Title: Rab3b (Ras-related protein Rab-3B), Mus musculus

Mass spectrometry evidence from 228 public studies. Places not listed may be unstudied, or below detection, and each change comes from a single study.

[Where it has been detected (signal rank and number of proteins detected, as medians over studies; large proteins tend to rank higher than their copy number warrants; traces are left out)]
- dentate gyrus  rank 370 of 4700 (1 study)
- olfactory bulb  rank 550 of 3600 (3 studies, 540 to 930)
- primary neurons  rank 970 of 9200 (1 study)
- MEF cells  rank 1000 of 5100 (1 study)
- nucleus accumbens  rank 850 of 3400 (2 studies, 780 to 930)
- kidney glomerulus  rank 1500 of 8800 (1 study)
- TtT/GF cells  rank 700 of 2000 (1 study)
- frontal cortex  rank 1000 of 4200 (3 studies, 230 to 2000)
- hypothalamus  rank 1200 of 5000 (8 studies, middle half 910 to 2000)
- podocytes  rank 980 of 3500 (1 study)
- hippocampus  rank 1100 of 4200 (40 studies, middle half 900 to 1500)
- prefrontal cortex  rank 1300 of 5600 (4 studies, 950 to 2600)
- astrocytes  rank 1400 of 6200 (1 study)
- spinal cord stem cell cultures  rank 1500 of 7700 (1 study)
- medial prefrontal cortex  rank 870 of 2400 (1 study)
- mixed forebrain culture  rank 1000 of 3300 (1 study)
- tenocytes  rank 1500 of 6200 (1 study)
- pancreatic islets  rank 1500 of 5900 (5 studies, 680 to 2100)
- striatum  rank 1500 of 6100 (6 studies, 280 to 2400)
- brain  rank 1400 of 4700 (44 studies, middle half 860 to 1800)
- cortex  rank 1200 of 3400 (4 studies, 790 to 1300)
- glomeruli  rank 2100 of 9700 (1 study)
- suprachiasmatic nucleus  rank 870 of 1500 (1 study)
- cortical astrocytes  rank 1800 of 6500 (1 study)
- hippocampal graft (Homo sapiens with Mus musculus)  rank 2000 of 7600 (1 study)
- pancreas  rank 1700 of 5300 (2 studies, 740 to 2600)
- cerebral cortex  rank 1700 of 5000 (13 studies, middle half 1300 to 1900)
- hippocampal neurons  rank 2100 of 7300 (2 studies, 1500 to 2600)
- motor cortex  rank 1100 of 2100 (1 study)
- corpus callosum  rank 1800 of 5100 (2 studies, 1100 to 2400)
- neuroblastoma tumor  rank 2300 of 8200 (2 studies, 1700 to 2900)
- thalamus  rank 2400 of 8800 (1 study)
- glomerulus  rank 1700 of 4200 (5 studies, 1300 to 3200)
- cortical neurons  rank 1900 of 4900 (7 studies, 750 to 2900)
- circle of Willis  rank 1700 of 4000 (1 study)
- hippocampal slice culture  rank 1100 of 1700 (1 study)
- cortical GFP-negative cells  rank 2000 of 4700 (1 study)
- dentate gyrus granule cell layer  rank 1800 of 3700 (1 study)
- brainstem  rank 2100 of 5000 (2 studies, 1600 to 2600)
- spinal cord neural stem cells  rank 2200 of 5400 (1 study)
- liver sinusoidal endothelial cells  rank 2400 of 6500 (1 study)
- ventral tegmental area  rank 1700 of 3200 (1 study)
- spinal cord  rank 2200 of 5300 (2 studies, 1800 to 2600)
- cortical neurons (Mus musculus with West Nile virus)  rank 2300 of 4800 (1 study)
- right atrium  rank 2500 of 5500 (2 studies, 1700 to 3200)
- hippocampal CA pyramidal cell layer  rank 2100 of 3800 (1 study)
- liver endothelial cells  rank 2200 of 4100 (1 study)
- cortico-hippocampal neurons  rank 2200 of 3800 (1 study)
- kidney  rank 2700 of 5700 (4 studies, 1600 to 3800)
- forebrain  rank 2500 of 4700 (2 studies, 1100 to 3900)
- cultured hippocampal neurons  rank 2400 of 4400 (1 study)
- left atrium  rank 2700 of 5300 (2 studies, 1900 to 3400)
- retina  rank 2800 of 5800 (5 studies, 1300 to 4400)
- heart  rank 2300 of 3700 (3 studies, 1100 to 3600)
- embryonic fibroblasts  rank 3100 of 6700 (11 studies, middle half 2100 to 4200)
- embryonic stem cells  rank 3200 of 6300 (2 studies, 2900 to 3600)
- KPK cells  rank 2500 of 3700 (1 study)
- cerebellum  rank 3200 of 6000 (2 studies, 2900 to 3600)
- brown adipose tissue  rank 2800 of 4300 (3 studies, 1200 to 4200)
- lung tumor  rank 3000 of 4400 (1 study)
- sciatic nerve  rank 3800 of 7000 (3 studies, 3200 to 4200)
- testis  rank 3900 of 7200 (5 studies, 1600 to 4500)
- forebrain excitatory neurons  rank 3200 of 4700 (1 study)
- intestine  rank 4100 of 7800 (2 studies, 3300 to 4900)
- lung fibroblasts  rank 4000 of 7100 (1 study)
- microglia  rank 3800 of 6000 (1 study)
- subcutaneous adipose tissue  rank 5000 of 8700 (1 study)
- muscle stem cells  rank 4600 of 6900 (1 study)
- visceral adipose tissue  rank 5300 of 8700 (1 study)
- colon epithelial cells  rank 5000 of 7700 (1 study)
- intestinal epithelial cells  rank 5100 of 7300 (1 study)

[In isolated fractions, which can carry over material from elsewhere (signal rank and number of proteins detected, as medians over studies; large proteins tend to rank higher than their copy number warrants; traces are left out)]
- striatum, synaptosomes  rank 230 of 7800 (1 study)
- cortical neuron neurites, neurites  rank 410 of 4500 (1 study)
- brain, mitochondria  rank 290 of 1900 (1 study)
- prefrontal cortex, synaptic membranes  rank 380 of 3100 (1 study)
- hippocampus, synaptosomes  rank 680 of 4800 (5 studies, 540 to 1100)
- striatum, synaptic membranes  rank 520 of 2700 (2 studies, 490 to 560)
- brain, synaptic vesicles  rank 580 of 3100 (1 study)
- frontal cortex, synaptosomes  rank 580 of 3000 (1 study)
- cerebral cortex, synaptosomes  rank 880 of 6400 (2 studies, 750 to 1000)
- cortical neuron soma, soma  rank 850 of 5800 (1 study)
- brain, extracellular vesicles  rank 700 of 3700 (1 study)
- hippocampus, FACS-sorted mossy fiber synaptosomes  rank 590 of 2400 (1 study)
- hippocampus, synaptic membranes  rank 640 of 2900 (1 study)
- hippocampus, cytosol  rank 1100 of 7800 (1 study)
- hippocampus, autophagic vesicles  rank 540 of 1800 (1 study)
- brain, synaptosomes  rank 530 of 1800 (1 study)
- cerebral cortex, cytosol  rank 1100 of 8200 (1 study)
- brain, membranes  rank 990 of 4000 (2 studies, 910 to 1100)
- cerebral cortex, synaptoneurosomes  rank 1500 of 8600 (1 study)

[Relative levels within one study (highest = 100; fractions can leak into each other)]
- podocytes 100, mesangial cells 26
- brain 100, kidney 8, liver 6
- cerebral cortex 100, hippocampus 86, cerebellum 19
- dorsal spinal cord 100, sciatic nerve 34, dorsal root ganglion 17, paw skin 12
- olfactory bulb 100, hippocampus 69, frontal cortex 49, striatum 42, down to cerebellum 10

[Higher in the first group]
- splenic CD23+ B cells from mice, purified and stimulated in vitro; TLR9 ligand added vs none, in wild-type B cells stimulated with anti-IgM and anti-CD40: 3.9× (n=4)
- splenic CD23+ B cells from mice, purified and stimulated in vitro; TLR9 ligand added vs none, in Rock1 knockout B cells stimulated with anti-IgM and anti-CD40: 3.9× (n=4)
- EpCAM+ colonic epithelial cells sorted from distal colon of C57BL/6 mice; CRM12 C. rodentium-attached cells (6 dpi) vs uninfected: 1.3× (n=3)
- EpCAM+ colonic epithelial cells sorted from distal colon of C57BL/6 mice; C. rodentium-attached vs non-attached cells, wild-type infection at 6 dpi: 2.9× (n=3)
- EpCAM+ colonic epithelial cells sorted from distal colon of C57BL/6 mice; C. rodentium-attached vs non-attached cells, CRM12 infection at 6 dpi: 2.7× (n=3)
- mouse EPP2 pancreatic cancer cells with doxycycline-induced Cas9; 50 nM rapamycin (40 h) vs DMSO in Ctu1 knockout cells: 1.6× (n=5)
- mouse EPP2 pancreatic cancer cells with doxycycline-induced Cas9; 50 nM rapamycin (40 h) vs DMSO in Elp3 knockout cells: 1.8× (n=5)
- cultured primary mouse mast cells; IgE, IL-4 and IL-33 vs untreated: quantified only in IgE + IL-4 + IL-33 (n=4)
- mouse MH22a hepatoma cells; tirapazamine-resistant subline (kept in 5 µM tirapazamine) vs parental line: 1.7× (n=3)
- testes of adult mice; Mov10l1 conditional knockout vs littermate control: 2.7× (n=5)
- testis of six-week-old male C57 mice; NHWD870 (4 mg/kg, 3 weeks) vs untreated: 1.5× (n=3)

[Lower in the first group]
- decellularized extracellular matrix of colon from mice; DSS colitis day 10 vs healthy: 3.1× (n=5)
- decellularized extracellular matrix of colon from mice; DSS colitis day 38 vs healthy: 5.1× (n=5)
- decellularized extracellular matrix of colon from mice; DSS colitis day 80 vs healthy: 2.5× (n=5)
- liver of mice; high-fat diet vs normal chow diet: 2.2× (n=8)
- pancreatic islets of female mice; beta-cell Vps41 knockout vs floxed control: 2× (n=3)
- testis of 21-month-old male C57BL/6J mice; young plasma sEV injection vs PBS injection: 1.6× (n=4)

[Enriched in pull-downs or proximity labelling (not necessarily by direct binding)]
- streptavidin pull-downs of biotinylated proteins from isolated cortical blood vessels of adult mice with astrocyte-specific AAV expression; astrocyte TurboID endfoot pull-down vs tdTomato control pull-down, both LPS-injected: 4.1× (n=3)

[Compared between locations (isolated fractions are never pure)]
- Mus musculus; brain capillary fraction vs whole brain lysate: 6× lower (n=4)
- Mus musculus; isolated brain endothelial cells vs full brain tissue: 62× lower (n=4)
- Mus musculus synaptic membranes; cerebellum vs hippocampus, males: 9.8× lower (n=4)
- Mus musculus; cerebellum vs frontal cortex: 5.1× lower (n=8)
- Mus musculus; GFP-positive interneurons vs GFP-negative cells, both sham: 2.4× lower (n=6)
- Mus musculus; dorsal spinal cord vs dorsal root ganglia: 5.9× higher (n=6)
- Mus musculus; kidney vs brain: 13× lower (n=2)
- heart tissue of mice; left atrium vs left ventricle: quantified only in left atrium (n=3)
- Mus musculus; liver vs brain: 16× lower (n=2)

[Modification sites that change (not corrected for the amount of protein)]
- S190 phosphorylation (Q9CZT8): ULK1/ULK2 double knockout mouse embryonic fibroblasts; human ULK1 re-expression vs vector control, both starved in HBSS: 10× higher (n=5)